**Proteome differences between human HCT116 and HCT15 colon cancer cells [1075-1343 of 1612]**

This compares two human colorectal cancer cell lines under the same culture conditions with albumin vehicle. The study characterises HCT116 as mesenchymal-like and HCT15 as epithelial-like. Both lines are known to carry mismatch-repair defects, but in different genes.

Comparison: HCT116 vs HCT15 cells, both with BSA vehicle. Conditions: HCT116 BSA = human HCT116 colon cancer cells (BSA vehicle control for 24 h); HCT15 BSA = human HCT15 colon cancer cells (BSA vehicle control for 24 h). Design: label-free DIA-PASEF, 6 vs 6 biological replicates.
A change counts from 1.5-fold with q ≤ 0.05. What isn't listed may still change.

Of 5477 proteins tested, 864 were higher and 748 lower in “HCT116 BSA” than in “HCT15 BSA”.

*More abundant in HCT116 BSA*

| Gene | Accession | Factor | Replicates agreeing |
| --- | --- | --- | --- |
| UBE2S | Q16763 | 1.8-fold | 6/6 |
| ABLIM1 | O14639 | 1.8-fold | 6/6 |
| TMEM70 | Q9BUB7 | 1.8-fold | 6/6 |
| DLD | P09622 | 1.7-fold | 6/6 |
| DOCK9 | Q9BZ29 | 1.7-fold | 6/6 |
| ASL | P04424 | 1.7-fold | 6/6 |
| MTRR | Q9UBK8 | 1.7-fold | 6/6 |
| SAAL1 | Q96ER3 | 1.7-fold | 6/6 |
| MRPL18 | Q9H0U6 | 1.7-fold | 6/6 |
| KIF14 | Q15058 | 1.7-fold | 6/6 |
| MTHFS | P49914 | 1.7-fold | 6/6 |
| TPMT | P51580 | 1.7-fold | 6/6 |
| ATP6V0A1 | Q93050 | 1.7-fold | 6/6 |
| ASPH | Q12797 | 1.7-fold | 6/6 |
| FASN | P49327 | 1.7-fold | 6/6 |
| EIF1AD | Q8N9N8 | 1.7-fold | 6/6 |
| NTHL1 | P78549 | 1.7-fold | 6/6 |
| PPIL3 | Q9H2H8 | 1.7-fold | 6/6 |
| PCYOX1L | Q8NBM8 | 1.7-fold | 6/6 |
| NLE1 | Q9NVX2 | 1.7-fold | 6/6 |
| FBXO6 | Q9NRD1 | 1.7-fold | 3/3 |
| ITGB1 | P05556 | 1.7-fold | 6/6 |
| MRPS30 | Q9NP92 | 1.7-fold | 6/6 |
| FRMD8 | Q9BZ67 | 1.7-fold | 6/6 |
| CBX8 | Q9HC52 | 1.7-fold | 5/6 |
| CHP1 | Q99653 | 1.7-fold | 6/6 |
| MRPL10 | Q7Z7H8 | 1.7-fold | 6/6 |
| PTPRA | P18433 | 1.7-fold | 6/6 |
| DSCC1 | Q9BVC3 | 1.7-fold | 6/6 |
| NENF | Q9UMX5 | 1.7-fold | 6/6 |
| MRPL45 | Q9BRJ2 | 1.7-fold | 6/6 |
| BNIP2 | Q12982 | 1.7-fold | 5/6 |
| CPD | O75976 | 1.7-fold | 6/6 |
| FHIP2A | Q5W0V3 | 1.7-fold | 6/6 |
| RRAS | P10301 | 1.7-fold | 6/6 |
| EHBP1L1 | Q8N3D4 | 1.7-fold | 6/6 |
| MCMBP | Q9BTE3 | 1.7-fold | 6/6 |
| NDUFV3 | P56181 | 1.7-fold | 6/6 |
| CPSF1 | Q10570 | 1.7-fold | 6/6 |
| ITPR2 | Q14571 | 1.7-fold | 5/5 |
| PWP2 | Q15269 | 1.7-fold | 6/6 |
| IMPDH2 | P12268 | 1.7-fold | 6/6 |
| SPG21 | Q9NZD8 | 1.7-fold | 6/6 |
| RPA1 | P27694 | 1.7-fold | 6/6 |
| FPGS | Q05932 | 1.7-fold | 6/6 |
| SSX2IP | Q9Y2D8 | 1.7-fold | 6/6 |
| ACAD11 | Q709F0 | 1.7-fold | 6/6 |
| UBE2C | O00762 | 1.7-fold | 6/6 |
| PXN | P49023 | 1.7-fold | 6/6 |
| ARHGAP26 | Q9UNA1 | 1.7-fold | 3/3 |
| EXOC6B | Q9Y2D4 | 1.7-fold | 6/6 |
| UBE2T | Q9NPD8 | 1.7-fold | 6/6 |
| HNRNPD | Q14103 | 1.7-fold | 6/6 |
| S100A14 | Q9HCY8 | 1.7-fold | 6/6 |
| GALE | Q14376 | 1.7-fold | 6/6 |
| NOL11 | Q9H8H0 | 1.7-fold | 5/6 |
| MSH2 | P43246 | 1.7-fold | 6/6 |
| COX7A2 | P14406 | 1.7-fold | 6/6 |
| DAP3 | P51398 | 1.7-fold | 6/6 |
| PARP2 | Q9UGN5 | 1.7-fold | 5/5 |
| RABEPK | Q7Z6M1 | 1.7-fold | 6/6 |
| STX18 | Q9P2W9 | 1.7-fold | 6/6 |
| MRPL13 | Q9BYD1 | 1.7-fold | 6/6 |
| PTGR1 | Q14914 | 1.7-fold | 6/6 |
| MINDY3 | Q9H8M7 | 1.7-fold | 6/6 |
| MYL9 | P24844 | 1.7-fold | 6/6 |
| SAMM50 | Q9Y512 | 1.7-fold | 6/6 |
| MDC1 | Q14676 | 1.7-fold | 5/6 |
| CCND1 | P24385 | 1.7-fold | 6/6 |
| ANKRD52 | Q8NB46 | 1.7-fold | 6/6 |
| ZNF629 | Q9UEG4 | 1.7-fold | 6/6 |
| PKP3 | Q9Y446 | 1.7-fold | 6/6 |
| MTPN | P58546 | 1.7-fold | 6/6 |
| GNAI2 | P04899 | 1.7-fold | 6/6 |
| CLINT1 | Q14677 | 1.7-fold | 6/6 |
| BDH2 | Q9BUT1 | 1.7-fold | 6/6 |
| SMARCAD1 | Q9H4L7 | 1.7-fold | 6/6 |
| NOL7 | Q9UMY1 | 1.7-fold | 5/6 |
| SH3BP1 | Q9Y3L3 | 1.7-fold | 6/6 |
| NME2 | P22392 | 1.7-fold | 6/6 |
| SUGP2 | Q8IX01 | 1.7-fold | 5/6 |
| DDX31 | Q9H8H2 | 1.7-fold | 6/6 |
| MRPS15 | P82914 | 1.7-fold | 6/6 |
| SRXN1 | Q9BYN0 | 1.7-fold | 3/3 |
| MLF2 | Q15773 | 1.7-fold | 6/6 |
| CERT1 | Q9Y5P4 | 1.7-fold | 6/6 |
| ABR | Q12979 | 1.7-fold | 6/6 |
| MRPS33 | Q9Y291 | 1.6-fold | 6/6 |
| JMJD6 | Q6NYC1 | 1.6-fold | 6/6 |
| APPL2 | Q8NEU8 | 1.6-fold | 6/6 |
| UCKL1 | Q9NWZ5 | 1.6-fold | 6/6 |
| UTP6 | Q9NYH9 | 1.6-fold | 6/6 |
| TERF2IP | Q9NYB0 | 1.6-fold | 6/6 |
| EMD | P50402 | 1.6-fold | 6/6 |
| AKR7A2 | O43488 | 1.6-fold | 6/6 |
| EAPP | Q56P03 | 1.6-fold | 6/6 |
| TBC1D2 | Q9BYX2 | 1.6-fold | 6/6 |
| DGAT1 | O75907 | 1.6-fold | 6/6 |
| TRIM4 | Q9C037 | 1.6-fold | 6/6 |
| MRPS23 | Q9Y3D9 | 1.6-fold | 6/6 |
| GAN | Q9H2C0 | 1.6-fold | 6/6 |
| DHX37 | Q8IY37 | 1.6-fold | 6/6 |
| FAM3C | Q92520 | 1.6-fold | 6/6 |
| CDC42EP4 | Q9H3Q1 | 1.6-fold | 6/6 |
| CHEK1 | O14757 | 1.6-fold | 6/6 |
| TTC4 | O95801 | 1.6-fold | 6/6 |
| VPS33B | Q9H267 | 1.6-fold | 6/6 |
| COX6C | P09669 | 1.6-fold | 6/6 |
| BRD7 | Q9NPI1 | 1.6-fold | 6/6 |
| MRPL14 | Q6P1L8 | 1.6-fold | 6/6 |
| MRPL48 | Q96GC5 | 1.6-fold | 6/6 |
| POLR1C | O15160 | 1.6-fold | 6/6 |
| MRPL38 | Q96DV4 | 1.6-fold | 6/6 |
| CDC20 | Q12834 | 1.6-fold | 6/6 |
| NIPSNAP2 | O75323 | 1.6-fold | 6/6 |
| CHPF | Q8IZ52 | 1.6-fold | 6/6 |
| CTSA | P10619 | 1.6-fold | 6/6 |
| RAP2C | Q9Y3L5 | 1.6-fold | 6/6 |
| NOC4L | Q9BVI4 | 1.6-fold | 6/6 |
| MESD | Q14696 | 1.6-fold | 6/6 |
| ASCC2 | Q9H1I8 | 1.6-fold | 6/6 |
| KIF21A | Q7Z4S6 | 1.6-fold | 6/6 |
| AHCTF1 | Q8WYP5 | 1.6-fold | 5/6 |
| NOM1 | Q5C9Z4 | 1.6-fold | 6/6 |
| NDUFS4 | O43181 | 1.6-fold | 6/6 |
| ATP6V0D1 | P61421 | 1.6-fold | 6/6 |
| ETF1 | P62495 | 1.6-fold | 6/6 |
| SRC | P12931 | 1.6-fold | 6/6 |
| LONP1 | P36776 | 1.6-fold | 6/6 |
| SLC2A1 | P11166 | 1.6-fold | 5/6 |
| ORC1 | Q13415 | 1.6-fold | 6/6 |
| SELENOF | O60613 | 1.6-fold | 6/6 |
| SF3B5 | Q9BWJ5 | 1.6-fold | 5/6 |
| PTK2 | Q05397 | 1.6-fold | 6/6 |

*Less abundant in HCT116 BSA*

| Gene | Accession | Factor | Replicates agreeing |
| --- | --- | --- | --- |
| NAA16 | Q6N069 | 1.7-fold | 6/6 |
| GGCX | P38435 | 1.7-fold | 6/6 |
| PDCD4 | Q53EL6 | 1.7-fold | 6/6 |
| BEND3 | Q5T5X7 | 1.7-fold | 3/3 |
| RECQL | P46063 | 1.7-fold | 6/6 |
| THBS1 | P07996 | 1.7-fold | 6/6 |
| SDC1 | P18827 | 1.7-fold | 5/6 |
| NAAA | Q02083 | 1.7-fold | 5/5 |
| IRF3 | Q14653 | 1.7-fold | 6/6 |
| COX20 | Q5RI15 | 1.7-fold | 6/6 |
| LRR1 | Q96L50 | 1.7-fold | 5/6 |
| TBC1D13 | Q9NVG8 | 1.7-fold | 5/5 |
| COMTD1 | Q86VU5 | 1.7-fold | 6/6 |
| AKAP9 | Q99996 | 1.7-fold | 6/6 |
| REEP3 | Q6NUK4 | 1.7-fold | 6/6 |
| P4HTM | Q9NXG6 | 1.7-fold | 6/6 |
| CRYBG3 | Q68DQ2 | 1.7-fold | 5/5 |
| CEP78 | Q5JTW2 | 1.7-fold | 5/5 |
| RAB27A | P51159 | 1.7-fold | 6/6 |
| IFT25 | Q9Y547 | 1.7-fold | 6/6 |
| RBM23 | Q86U06 | 1.7-fold | 4/4 |
| MYO1D | O94832 | 1.7-fold | 6/6 |
| EMC7 | Q9NPA0 | 1.7-fold | 6/6 |
| NSUN2 | Q08J23 | 1.7-fold | 6/6 |
| PICK1 | Q9NRD5 | 1.7-fold | 4/5 |
| WDR13 | Q9H1Z4 | 1.7-fold | 6/6 |
| CD47 | Q08722 | 1.7-fold | 6/6 |
| DDX1 | Q92499 | 1.7-fold | 6/6 |
| THEM6 | Q8WUY1 | 1.7-fold | 6/6 |
| GRHL2 | Q6ISB3 | 1.7-fold | 6/6 |
| ZZEF1 | O43149 | 1.7-fold | 6/6 |
| MYO5B | Q9ULV0 | 1.7-fold | 6/6 |
| XPO7 | Q9UIA9 | 1.7-fold | 6/6 |
| SMC4 | Q9NTJ3 | 1.7-fold | 6/6 |
| MON2 | Q7Z3U7 | 1.7-fold | 6/6 |
| HOOK3 | Q86VS8 | 1.7-fold | 6/6 |
| PLOD2 | O00469 | 1.7-fold | 6/6 |
| PTBP3 | O95758 | 1.7-fold | 6/6 |
| SYNGR2 | O43760 | 1.7-fold | 6/6 |
| FAM83H | Q6ZRV2 | 1.7-fold | 5/6 |
| EDEM3 | Q9BZQ6 | 1.7-fold | 6/6 |
| ZFYVE16 | Q7Z3T8 | 1.7-fold | 6/6 |
| SCML2 | Q9UQR0 | 1.7-fold | 6/6 |
| PCNT | O95613 | 1.7-fold | 5/5 |
| TYW5 | A2RUC4 | 1.7-fold | 6/6 |
| SAR1B | Q9Y6B6 | 1.7-fold | 6/6 |
| ADGRE5 | P48960 | 1.6-fold | 6/6 |
| PDK3 | Q15120 | 1.6-fold | 6/6 |
| TMEM177 | Q53S58 | 1.6-fold | 2/2 |
| IRAK4 | Q9NWZ3 | 1.6-fold | 3/3 |
| LYRM7 | Q5U5X0 | 1.6-fold | 6/6 |
| RWDD4 | Q6NW29 | 1.6-fold | 6/6 |
| LCLAT1 | Q6UWP7 | 1.6-fold | 6/6 |
| UCHL3 | P15374 | 1.6-fold | 6/6 |
| PPM1B | O75688 | 1.6-fold | 6/6 |
| RBM41 | Q96IZ5 | 1.6-fold | 5/5 |
| TRAPPC1 | Q9Y5R8 | 1.6-fold | 6/6 |
| NANS | Q9NR45 | 1.6-fold | 6/6 |
| HDHD2 | Q9H0R4 | 1.6-fold | 6/6 |
| AASDHPPT | Q9NRN7 | 1.6-fold | 6/6 |
| STEAP3 | Q658P3 | 1.6-fold | 6/6 |
| SEC11C | Q9BY50 | 1.6-fold | 6/6 |
| PRDX2 | P32119 | 1.6-fold | 6/6 |
| RTCB | Q9Y3I0 | 1.6-fold | 6/6 |
| GPR89A/GPR89B | B7ZAQ6 | 1.6-fold | 6/6 |
| TRNT1 | Q96Q11 | 1.6-fold | 6/6 |
| CARNMT1 | Q8N4J0 | 1.6-fold | 6/6 |
| LMO7 | Q8WWI1 | 1.6-fold | 3/3 |
| DIDO1 | Q9BTC0 | 1.6-fold | 6/6 |
| STAT1 | P42224 | 1.6-fold | 6/6 |
| RBBP6 | Q7Z6E9 | 1.6-fold | 6/6 |
| NUDT16L1 | Q9BRJ7 | 1.6-fold | 6/6 |
| LGALS3 | P17931 | 1.6-fold | 6/6 |
| PICALM | Q13492 | 1.6-fold | 6/6 |
| GSTP1 | P09211 | 1.6-fold | 6/6 |
| SORT1 | Q99523 | 1.6-fold | 6/6 |
| CISD2 | Q8N5K1 | 1.6-fold | 6/6 |
| TRAPPC4 | Q9Y296 | 1.6-fold | 6/6 |
| ARHGAP4 | P98171 | 1.6-fold | 3/3 |
| SPNS1 | Q9H2V7 | 1.6-fold | 6/6 |
| GINS4 | Q9BRT9 | 1.6-fold | 6/6 |
| LIPA | P38571 | 1.6-fold | 6/6 |
| EMC1 | Q8N766 | 1.6-fold | 6/6 |
| GLB1L2 | Q8IW92 | 1.6-fold | 5/5 |
| CSRP1 | P21291 | 1.6-fold | 6/6 |
| RIMOC1 | A6NDU8 | 1.6-fold | 5/5 |
| ACP2 | P11117 | 1.6-fold | 6/6 |
| SCAF8 | Q9UPN6 | 1.6-fold | 6/6 |
| FH | P07954 | 1.6-fold | 6/6 |
| VCP | P55072 | 1.6-fold | 6/6 |
| SMAD5 | Q99717 | 1.6-fold | 6/6 |
| SEC24A | O95486 | 1.6-fold | 6/6 |
| VWA8 | A3KMH1 | 1.6-fold | 6/6 |
| PATJ | Q8NI35 | 1.6-fold | 6/6 |
| RAB28 | P51157 | 1.6-fold | 5/5 |
| FNBP4 | Q8N3X1 | 1.6-fold | 6/6 |
| RREB1 | Q92766 | 1.6-fold | 5/5 |
| TNKS1BP1 | Q9C0C2 | 1.6-fold | 6/6 |
| DNAJB12 | Q9NXW2 | 1.6-fold | 6/6 |
| SOAT1 | P35610 | 1.6-fold | 6/6 |
| GOT2 | P00505 | 1.6-fold | 6/6 |
| DECR2 | Q9NUI1 | 1.6-fold | 6/6 |
| LRP8 | Q14114 | 1.6-fold | 4/4 |
| IRF2BP2 | Q7Z5L9 | 1.6-fold | 5/6 |
| PTER | Q96BW5 | 1.6-fold | 6/6 |
| MST1R | Q04912 | 1.6-fold | 6/6 |
| RAB8A | P61006 | 1.6-fold | 6/6 |
| CRYBG1 | Q9Y4K1 | 1.6-fold | 6/6 |
| PYM1 | Q9BRP8 | 1.6-fold | 6/6 |
| REL | Q04864 | 1.6-fold | 4/4 |
| LAMC1 | P11047 | 1.6-fold | 6/6 |
| CCAR1 | Q8IX12 | 1.6-fold | 6/6 |
| EPCAM | P16422 | 1.6-fold | 6/6 |
| H6PD | O95479 | 1.6-fold | 6/6 |
| MGAT2 | Q10469 | 1.6-fold | 6/6 |
| BET1 | O15155 | 1.6-fold | 6/6 |
| ST14 | Q9Y5Y6 | 1.6-fold | 6/6 |
| NAGK | Q9UJ70 | 1.6-fold | 6/6 |
| HEATR3 | Q7Z4Q2 | 1.6-fold | 6/6 |
| STX17 | P56962 | 1.6-fold | 4/4 |
| ACAD9 | Q9H845 | 1.6-fold | 6/6 |
| FBXL18 | Q96ME1 | 1.6-fold | 6/6 |
| EXOG | Q9Y2C4 | 1.6-fold | 6/6 |
| SLC4A7 | Q9Y6M7 | 1.6-fold | 6/6 |
| PTPN9 | P43378 | 1.6-fold | 6/6 |
| HSPA14 | Q0VDF9 | 1.6-fold | 6/6 |
| IPO4 | Q8TEX9 | 1.6-fold | 6/6 |
| AK3 | Q9UIJ7 | 1.6-fold | 6/6 |
| GFM1 | Q96RP9 | 1.6-fold | 6/6 |
| PTPMT1 | Q8WUK0 | 1.6-fold | 6/6 |
| TMEM109 | Q9BVC6 | 1.6-fold | 6/6 |
| SAR1A | Q9NR31 | 1.6-fold | 6/6 |
| ABCD3 | P28288 | 1.6-fold | 6/6 |
| ARMC6 | Q6NXE6 | 1.6-fold | 6/6 |
| TIMM29 | Q9BSF4 | 1.6-fold | 4/4 |